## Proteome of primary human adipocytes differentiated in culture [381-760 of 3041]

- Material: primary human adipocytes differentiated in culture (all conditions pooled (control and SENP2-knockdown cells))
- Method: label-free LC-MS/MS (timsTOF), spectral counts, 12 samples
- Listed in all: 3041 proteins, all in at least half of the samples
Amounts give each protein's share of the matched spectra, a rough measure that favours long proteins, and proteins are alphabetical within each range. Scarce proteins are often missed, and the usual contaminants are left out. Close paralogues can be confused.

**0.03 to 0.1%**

| gene | protein name |
| --- | --- |
| A0A0B4J2D5 |  |
| ACAD9 | Complex I assembly factor ACAD9, mitochondrial |
| ACADM | Medium-chain specific acyl-CoA dehydrogenase, mitochondrial |
| ACTA2 | Actin, aortic smooth muscle |
| ACTR2 | Actin-related protein 2 |
| ACTR3 | Actin-related protein 3 |
| ACY1 | Aminoacylase-1 |
| AFG3L2 | Mitochondrial inner membrane m-AAA protease component AFG3L2 |
| AGK | Acylglycerol kinase, mitochondrial |
| AGPS | Alkyldihydroxyacetonephosphate synthase, peroxisomal |
| AHCY | Adenosylhomocysteinase |
| AIMP1 | Aminoacyl tRNA synthase complex-interacting multifunctional protein 1 |
| AK1 | Adenylate kinase isoenzyme 1 |
| AK2 | Adenylate kinase 2, mitochondrial |
| AK3 | GTP:AMP phosphotransferase AK3, mitochondrial |
| AKR1A1 | Aldo-keto reductase family 1 member A1 |
| AKR1C2 | Aldo-keto reductase family 1 member C2 |
| ALDH18A1 | Delta-1-pyrroline-5-carboxylate synthase |
| ALDH1A3 | Retinaldehyde dehydrogenase 3 |
| ALDH3A2 | Aldehyde dehydrogenase family 3 member A2 |
| ALDH4A1 | Delta-1-pyrroline-5-carboxylate dehydrogenase, mitochondrial |
| ALDOC | Fructose-bisphosphate aldolase C |
| ANO6 | Anoctamin-6 |
| ANXA11 | Annexin A11 |
| ANXA4 | Annexin A4 |
| ANXA7 | Annexin A7 |
| AP1M1 | AP-1 complex subunit mu-1 |
| AP2A2 | AP-2 complex subunit alpha-2 |
| AP2B1 | AP-2 complex subunit beta |
| AP2M1 | AP-2 complex subunit mu |
| AP3B1 | AP-3 complex subunit beta-1 |
| AP3D1 | AP-3 complex subunit delta-1 |
| APEH | Acylamino-acid-releasing enzyme |
| APEX1 | DNA repair nuclease/redox regulator APEX1 |
| APOE | Apolipoprotein E |
| APRT | Adenine phosphoribosyltransferase |
| ARF4 | ADP-ribosylation factor 4 |
| ARHGAP1 | Rho GTPase-activating protein 1 |
| ARPC2 | Actin-related protein 2/3 complex subunit 2 |
| ASAH1 | Acid ceramidase |
| ASS1 | Argininosuccinate synthase |
| ATAD3A | ATPase family AAA domain-containing protein 3A |
| ATL3 | Atlastin-3 |
| ATP5PB | ATP synthase peripheral stalk subunit b, mitochondrial |
| ATP5PD | ATP synthase peripheral stalk subunit d, mitochondrial |
| ATP5PO | ATP synthase peripheral stalk subunit OSCP, mitochondrial |
| BLVRB | Flavin reductase (NADPH) |
| BZW1 | eIF5-mimic protein 2 |
| CACYBP | Calcyclin-binding protein |
| CALR | Calreticulin |
| CALU | Calumenin |
| CAMK2D | Calcium/calmodulin-dependent protein kinase type II subunit delta |
| CAPN1 | Calpain-1 catalytic subunit |
| CAPN2 | Calpain-2 catalytic subunit |
| CAPZA2 | F-actin-capping protein subunit alpha-2 |
| CARS1 | Cysteine--tRNA ligase, cytoplasmic |
| CAST | Calpastatin |
| CAV1 | Caveolin-1 |
| CBR1 | Carbonyl reductase [NADPH] 1 |
| CCDC47 | PAT complex subunit CCDC47 |
| CD36 | Platelet glycoprotein 4 |
| CFL1 | Cofilin-1 |
| CKB | Creatine kinase B-type |
| CLIC4 | Chloride intracellular channel protein 4 |
| CLUH | Clustered mitochondria protein homolog |
| CMPK1 | UMP-CMP kinase |
| CNDP2 | Cytosolic non-specific dipeptidase |
| CNP | 2',3'-cyclic-nucleotide 3'-phosphodiesterase |
| COL1A2 | Collagen alpha-2(I) chain |
| COL4A2 | Collagen alpha-2(IV) chain |
| COLGALT1 | Procollagen galactosyltransferase 1 |
| COMT | Catechol O-methyltransferase |
| COPS3 | COP9 signalosome complex subunit 3 |
| COPS4 | COP9 signalosome complex subunit 4 |
| CORO1C | Coronin-1C |
| COX4I1 | Cytochrome c oxidase subunit 4 isoform 1, mitochondrial |
| CPNE3 | Copine-3 |
| CRAT | Carnitine O-acetyltransferase |
| CRYZ | Quinone oxidoreductase |
| CSE1L | Exportin-2 |
| CTSB | Cathepsin B |
| CYB5R1 | NADH-cytochrome b5 reductase 1 |
| DARS2 | Aspartate--tRNA ligase, mitochondrial |
| DBT | Lipoamide acyltransferase component of branched-chain alpha-keto acid dehydrogenase complex, mitochondrial |
| DCTN2 | Dynactin subunit 2 |
| DDOST | Dolichyl-diphosphooligosaccharide--protein glycosyltransferase 48 kDa subunit |
| DDX17 | Probable ATP-dependent RNA helicase DDX17 |
| DDX19A | ATP-dependent RNA helicase DDX19A |
| DDX3X | ATP-dependent RNA helicase DDX3X |
| DDX6 | Probable ATP-dependent RNA helicase DDX6 |
| DHCR24 | Delta(24)-sterol reductase |
| DLST | Dihydrolipoyllysine-residue succinyltransferase component of 2-oxoglutarate dehydrogenase complex, mitochondrial |
| DNAJC13 | DnaJ homolog subfamily C member 13 |
| DNM2 | Dynamin-2 |
| DPP3 | Dipeptidyl peptidase 3 |
| DSTN | Destrin |
| ECI2 | Enoyl-CoA delta isomerase 2 |
| EFTUD2 | 116 kDa U5 small nuclear ribonucleoprotein component |
| EIF2S1 | Eukaryotic translation initiation factor 2 subunit 1 |
| EIF3CL | Eukaryotic translation initiation factor 3 subunit C-like protein |
| EIF3E | Eukaryotic translation initiation factor 3 subunit E |
| EIF3I | Eukaryotic translation initiation factor 3 subunit I |
| EIF3L | Eukaryotic translation initiation factor 3 subunit L |
| EIF3M | Eukaryotic translation initiation factor 3 subunit M |
| EIF5A | Eukaryotic translation initiation factor 5A-1 |
| EMC1 | ER membrane protein complex subunit 1 |
| ERLIN2 | Erlin-2 |
| ERP29 | Endoplasmic reticulum resident protein 29 |
| ESD | S-formylglutathione hydrolase |
| ETF1 | Eukaryotic peptide chain release factor subunit 1 |
| ETFB | Electron transfer flavoprotein subunit beta |
| FABP3 | Fatty acid-binding protein, heart |
| FAF2 | FAS-associated factor 2 |
| FAH | Fumarylacetoacetase |
| FAM120A | Constitutive coactivator of PPAR-gamma-like protein 1 |
| FARSA | Phenylalanine--tRNA ligase alpha subunit |
| FARSB | Phenylalanine--tRNA ligase beta subunit |
| FBL | rRNA 2'-O-methyltransferase fibrillarin |
| FHL1 | Four and a half LIM domains protein 1 |
| FKBP10 | Peptidyl-prolyl cis-trans isomerase FKBP10 |
| FKBP1A | Peptidyl-prolyl cis-trans isomerase FKBP1A |
| FKBP4 | Peptidyl-prolyl cis-trans isomerase FKBP4 |
| FLOT1 | Flotillin-1 |
| G3BP1 | Ras GTPase-activating protein-binding protein 1 |
| GAA | Lysosomal alpha-glucosidase |
| GCDH | Glutaryl-CoA dehydrogenase, mitochondrial |
| GCLC | Glutamate--cysteine ligase catalytic subunit |
| GFM1 | Elongation factor G, mitochondrial |
| GLB1 | Beta-galactosidase |
| GLRX3 | Glutaredoxin-3 |
| GNAI2 | Guanine nucleotide-binding protein G(i) subunit alpha-2 |
| GNAS | Guanine nucleotide-binding protein G(s) subunit alpha isoforms short |
| GNB2 | Guanine nucleotide-binding protein G(I)/G(S)/G(T) subunit beta-2 |
| GNPDA1 | Glucosamine-6-phosphate deaminase 1 |
| GOT1 | Aspartate aminotransferase, cytoplasmic |
| GOT2 | Aspartate aminotransferase, mitochondrial |
| GPD1L | Glycerol-3-phosphate dehydrogenase 1-like protein |
| GPD2 | Glycerol-3-phosphate dehydrogenase, mitochondrial |
| GPT2 | Alanine aminotransferase 2 |
| GRHPR | Glyoxylate reductase/hydroxypyruvate reductase |
| GRPEL1 | GrpE protein homolog 1, mitochondrial |
| GSPT1 | Eukaryotic peptide chain release factor GTP-binding subunit ERF3A |
| GSR | Glutathione reductase, mitochondrial |
| GSS | Glutathione synthetase |
| GSTM3 | Glutathione S-transferase Mu 3 |
| GSTP1 | Glutathione S-transferase P |
| HEBP2 | Heme-binding protein 2 |
| HEXB | Beta-hexosaminidase subunit beta |
| HIBCH | 3-hydroxyisobutyryl-CoA hydrolase, mitochondrial |
| HINT1 | Adenosine 5'-monophosphoramidase HINT1 |
| HMGCL | Hydroxymethylglutaryl-CoA lyase, mitochondrial |
| HNRNPA1 | Heterogeneous nuclear ribonucleoprotein A1 |
| HNRNPH1 | Heterogeneous nuclear ribonucleoprotein H |
| HNRNPL | Heterogeneous nuclear ribonucleoprotein L |
| HNRNPUL2 | Heterogeneous nuclear ribonucleoprotein U-like protein 2 |
| HP1BP3 | Heterochromatin protein 1-binding protein 3 |
| HSPB1 | Heat shock protein beta-1 |
| HSPB6 | Heat shock protein beta-6 |
| HSPH1 | Heat shock protein 105 kDa |
| HTRA1 | Serine protease HTRA1 |
| IDI1 | Isopentenyl-diphosphate Delta-isomerase 1 |
| IPO7 | Importin-7 |
| ISOC2 | Isochorismatase domain-containing protein 2 |
| ITGA7 | Integrin alpha-7 |
| ITGB5 | Integrin beta-5 |
| KARS1 | Lysine--tRNA ligase |
| KTN1 | Kinectin |
| KYAT3 | Kynurenine--oxoglutarate transaminase 3 |
| L2HGDH | L-2-hydroxyglutarate dehydrogenase, mitochondrial |
| LACTB2 | Endoribonuclease LACTB2 |
| LAMB2 | Laminin subunit beta-2 |
| LASP1 | LIM and SH3 domain protein 1 |
| LDHD | Probable D-lactate dehydrogenase, mitochondrial |
| LIMS1 | LIM and senescent cell antigen-like-containing domain protein 1 |
| LMNB2 | Lamin-B2 |
| LNPK | Endoplasmic reticulum junction formation protein lunapark |
| LPL | Lipoprotein lipase |
| LRRC47 | Leucine-rich repeat-containing protein 47 |
| LRRC59 | Leucine-rich repeat-containing protein 59 |
| LTA4H | Leukotriene A-4 hydrolase |
| MACROH2A1 | Core histone macro-H2A.1 |
| MAN2B1 | Lysosomal alpha-mannosidase |
| MAP1A | Microtubule-associated protein 1A |
| MAPK1 | Mitogen-activated protein kinase 1 |
| MATR3 | Matrin-3 |
| ME2 | NAD-dependent malic enzyme, mitochondrial |
| MGST1 | Microsomal glutathione S-transferase 1 |
| MGST3 | Glutathione S-transferase 3, mitochondrial |
| MLYCD | Malonyl-CoA decarboxylase, mitochondrial |
| MTARC1 | Mitochondrial amidoxime-reducing component 1 |
| MTCH2 | Mitochondrial carrier homolog 2 |
| MTDH | Protein LYRIC |
| MVD | Diphosphomevalonate decarboxylase |
| MYL6 | Myosin light polypeptide 6 |
| MYO1D | Unconventional myosin-Id |
| NANS | N-acetylneuraminate-9-phosphate synthase |
| NAP1L4 | Nucleosome assembly protein 1-like 4 |
| NAPA | Alpha-soluble NSF attachment protein |
| NAPRT | Nicotinate phosphoribosyltransferase |
| NARS1 | Asparagine--tRNA ligase, cytoplasmic |
| NCLN | BOS complex subunit NCLN |
| NDUFA10 | NADH dehydrogenase [ubiquinone] 1 alpha subcomplex subunit 10, mitochondrial |
| NDUFV1 | NADH dehydrogenase [ubiquinone] flavoprotein 1, mitochondrial |
| NDUFV2 | NADH dehydrogenase [ubiquinone] flavoprotein 2, mitochondrial |
| NME1 | Nucleoside diphosphate kinase A |
| NNMT | Nicotinamide N-methyltransferase |
| NPM1 | Nucleophosmin |
| NQO1 | NAD(P)H dehydrogenase [quinone] 1 |
| NRCAM | Neuronal cell adhesion molecule |
| NT5E | 5'-nucleotidase |
| OAS1 | 2'-5'-oligoadenylate synthase 1 |
| OAT | Ornithine aminotransferase, mitochondrial |
| OPA1 | Dynamin-like GTPase OPA1, mitochondrial |
| P3H1 | Prolyl 3-hydroxylase 1 |
| P4HA1 | Prolyl 4-hydroxylase subunit alpha-1 |
| PA2G4 | Proliferation-associated protein 2G4 |
| PAFAH1B1 | Platelet-activating factor acetylhydrolase IB subunit beta |
| PALM2AKAP2 | PALM2-AKAP2 fusion protein |
| PCBP1 | Poly(rC)-binding protein 1 |
| PCCB | Propionyl-CoA carboxylase beta chain, mitochondrial |
| PCK2 | Phosphoenolpyruvate carboxykinase [GTP], mitochondrial |
| PCMT1 | Protein-L-isoaspartate(D-aspartate) O-methyltransferase |
| PCYT2 | Ethanolamine-phosphate cytidylyltransferase |
| PDE3B | cGMP-inhibited 3',5'-cyclic phosphodiesterase 3B |
| PDIA6 | Protein disulfide-isomerase A6 |
| PDLIM5 | PDZ and LIM domain protein 5 |
| PDXK | Pyridoxal kinase |
| PEBP1 | Phosphatidylethanolamine-binding protein 1 |
| PECR | Peroxisomal trans-2-enoyl-CoA reductase |
| PEPD | Xaa-Pro dipeptidase |
| PFKM | ATP-dependent 6-phosphofructokinase, muscle type |
| PFKP | ATP-dependent 6-phosphofructokinase, platelet type |
| PFN1 | Profilin-1 |
| PGLS | 6-phosphogluconolactonase |
| PHB1 | Prohibitin 1 |
| PHB2 | Prohibitin-2 |
| PLOD1 | Procollagen-lysine,2-oxoglutarate 5-dioxygenase 1 |
| PLOD2 | Procollagen-lysine,2-oxoglutarate 5-dioxygenase 2 |
| PLOD3 | Multifunctional procollagen lysine hydroxylase and glycosyltransferase LH3 |
| PLS3 | Plastin-3 |
| PMPCB | Mitochondrial-processing peptidase subunit beta |
| PNP | Purine nucleoside phosphorylase |
| PPP1CA | Serine/threonine-protein phosphatase PP1-alpha catalytic subunit |
| PPP1R7 | Protein phosphatase 1 regulatory subunit 7 |
| PPP2R5A | Serine/threonine-protein phosphatase 2A 56 kDa regulatory subunit alpha isoform |
| PRDX2 | Peroxiredoxin-2 |
| PRDX3 | Thioredoxin-dependent peroxide reductase, mitochondrial |
| PRDX4 | Peroxiredoxin-4 |
| PRDX5 | Peroxiredoxin-5, mitochondrial |
| PREP | Prolyl endopeptidase |
| PRKACA | cAMP-dependent protein kinase catalytic subunit alpha |
| PRKAR1A | cAMP-dependent protein kinase type I-alpha regulatory subunit |
| PRKAR2A | cAMP-dependent protein kinase type II-alpha regulatory subunit |
| PRKCSH | Glucosidase 2 subunit beta |
| PRMT1 | Protein arginine N-methyltransferase 1 |
| PSAP | Prosaposin |
| PSAT1 | Phosphoserine aminotransferase |
| PSMA2 | Proteasome subunit alpha type-2 |
| PSMA6 | Proteasome subunit alpha type-6 |
| PSMA7 | Proteasome subunit alpha type-7 |
| PSMB1 | Proteasome subunit beta type-1 |
| PSMB5 | Proteasome subunit beta type-5 |
| PSMC1 | 26S proteasome regulatory subunit 4 |
| PSMC3 | 26S proteasome regulatory subunit 6A |
| PSMC4 | 26S proteasome regulatory subunit 6B |
| PSMC6 | 26S proteasome regulatory subunit 10B |
| PSMD11 | 26S proteasome non-ATPase regulatory subunit 11 |
| PSMD12 | 26S proteasome non-ATPase regulatory subunit 12 |
| PSMD13 | 26S proteasome non-ATPase regulatory subunit 13 |
| PSMD14 | 26S proteasome non-ATPase regulatory subunit 14 |
| PSMD3 | 26S proteasome non-ATPase regulatory subunit 3 |
| PSMD6 | 26S proteasome non-ATPase regulatory subunit 6 |
| PSMD7 | 26S proteasome non-ATPase regulatory subunit 7 |
| PTCD3 | Small ribosomal subunit protein mS39 |
| PTGIS | Prostacyclin synthase |
| QDPR | Dihydropteridine reductase |
| RAB11B | Ras-related protein Rab-11B |
| RAB14 | Ras-related protein Rab-14 |
| RAB21 | Ras-related protein Rab-21 |
| RAB5C | Ras-related protein Rab-5C |
| RAB7A | Ras-related protein Rab-7a |
| RAC1 | Ras-related C3 botulinum toxin substrate 1 |
| RAN | GTP-binding nuclear protein Ran |
| RAP1B | Ras-related protein Rap-1b |
| RAP1GDS1 | Rap1 GTPase-GDP dissociation stimulator 1 |
| RCN1 | Reticulocalbin-1 |
| RDH5 | Retinol dehydrogenase 5 |
| RHOA | Transforming protein RhoA |
| RNPEP | Aminopeptidase B |
| RO60 | RNA-binding protein RO60 |
| ROCK2 | Rho-associated protein kinase 2 |
| RPL10A | Large ribosomal subunit protein uL1 |
| RPL17 | Large ribosomal subunit protein uL22 |
| RPL6 | Large ribosomal subunit protein eL6 |
| RPL7 | Large ribosomal subunit protein uL30 |
| RPL8 | Large ribosomal subunit protein uL2 |
| RPL9 | Large ribosomal subunit protein uL6 |
| RPLP2 | Large ribosomal subunit protein P2 |
| RPS12 | Small ribosomal subunit protein eS12 |
| RPS14 | Small ribosomal subunit protein uS11 |
| RPS16 | Small ribosomal subunit protein uS9 |
| RPS2 | Small ribosomal subunit protein uS5 |
| RPS27A | Ubiquitin-ribosomal protein eS31 fusion protein |
| RPS3 | Small ribosomal subunit protein uS3 |
| RPS4X | Small ribosomal subunit protein eS4, X isoform |
| RPS7 | Small ribosomal subunit protein eS7 |
| RPS8 | Small ribosomal subunit protein eS8 |
| RPS9 | Small ribosomal subunit protein uS4 |
| RPSA | Small ribosomal subunit protein uS2 |
| SACM1L | Phosphatidylinositol-3-phosphatase SAC1 |
| SAMHD1 | Deoxynucleoside triphosphate triphosphohydrolase SAMHD1 |
| SAMM50 | Sorting and assembly machinery component 50 homolog |
| SARS1 | Serine--tRNA ligase, cytoplasmic |
| SCARB2 | Lysosome membrane protein 2 |
| SCFD1 | Sec1 family domain-containing protein 1 |
| SDCBP | Syntenin-1 |
| SEC24C | Protein transport protein Sec24C |
| SEPTIN11 | Septin-11 |
| SEPTIN2 | Septin-2 |
| SEPTIN7 | Septin-7 |
| SEPTIN9 | Septin-9 |
| SERBP1 | SERPINE1 mRNA-binding protein 1 |
| SERPINB6 | Serpin B6 |
| SH3GLB1 | Endophilin-B1 |
| SHMT2 | Serine hydroxymethyltransferase, mitochondrial |
| SLC25A1 | Tricarboxylate transport protein, mitochondrial |
| SLC25A11 | Mitochondrial 2-oxoglutarate/malate carrier protein |
| SLC25A12 | Electrogenic aspartate/glutamate antiporter SLC25A12, mitochondrial |
| SLC25A13 | Electrogenic aspartate/glutamate antiporter SLC25A13, mitochondrial |
| SLC25A24 | Mitochondrial adenyl nucleotide antiporter SLC25A24 |
| SLC25A6 | ADP/ATP translocase 3 |
| SLC27A1 | Long-chain fatty acid transport protein 1 |
| SLC27A3 | Long-chain fatty acid transport protein 3 |
| SLC3A2 | Amino acid transporter heavy chain SLC3A2 |
| SNRNP200 | U5 small nuclear ribonucleoprotein 200 kDa helicase |
| SOD2 | Superoxide dismutase [Mn], mitochondrial |
| SPR | Sepiapterin reductase |
| SRM | Spermidine synthase |
| SRP68 | Signal recognition particle subunit SRP68 |
| SRP72 | Signal recognition particle subunit SRP72 |
| SRPRA | Signal recognition particle receptor subunit alpha |
| SRPRB | Signal recognition particle receptor subunit beta |
| SRPX | Sushi repeat-containing protein SRPX |
| STOML2 | Stomatin-like protein 2, mitochondrial |
| STRAP | Serine-threonine kinase receptor-associated protein |
| SUCLA2 | Succinate--CoA ligase [ADP-forming] subunit beta, mitochondrial |
| SUCLG1 | Succinate--CoA ligase [ADP/GDP-forming] subunit alpha, mitochondrial |
| SUCLG2 | Succinate--CoA ligase [GDP-forming] subunit beta, mitochondrial |
| SURF4 | Surfeit locus protein 4 |
| SVIL | Supervillin |
| TAGLN2 | Transgelin-2 |
| TARS1 | Threonine--tRNA ligase 1, cytoplasmic |
| THBS1 | Thrombospondin-1 |
| TMED10 | Transmembrane emp24 domain-containing protein 10 |
| TMEM43 | Transmembrane protein 43 |
| TMSB4X | Thymosin beta-4 |
| TNKS1BP1 | 182 kDa tankyrase-1-binding protein |
| TNPO1 | Transportin-1 |
| TOM1 | Target of Myb1 membrane trafficking protein |
| TOMM40 | Mitochondrial import receptor subunit TOM40 homolog |
| TPP2 | Tripeptidyl-peptidase 2 |
| TRIM25 | E3 ubiquitin/ISG15 ligase TRIM25 |
| TST | Thiosulfate sulfurtransferase |
| TTLL12 | Tubulin--tyrosine ligase-like protein 12 |
| TUBA4A | Tubulin alpha-4A chain |
| TUBB6 | Tubulin beta-6 chain |
| TXN | Thioredoxin |
| TXNRD1 | Thioredoxin reductase 1, cytoplasmic |
| UAP1 | UDP-N-acetylhexosamine pyrophosphorylase |
| USP14 | Ubiquitin carboxyl-terminal hydrolase 14 |
| USP5 | Ubiquitin carboxyl-terminal hydrolase 5 |
| UTRN | Utrophin |
| VAPA | Vesicle-associated membrane protein-associated protein A |
| VAT1 | Synaptic vesicle membrane protein VAT-1 homolog |
| VDAC2 | Non-selective voltage-gated ion channel VDAC2 |
| VDAC3 | Non-selective voltage-gated ion channel VDAC3 |
| WARS1 | Tryptophan--tRNA ligase, cytoplasmic |
| XPO1 | Exportin-1 |
| YBX1 | Y-box-binding protein 1 |
| YWHAG | 14-3-3 protein gamma |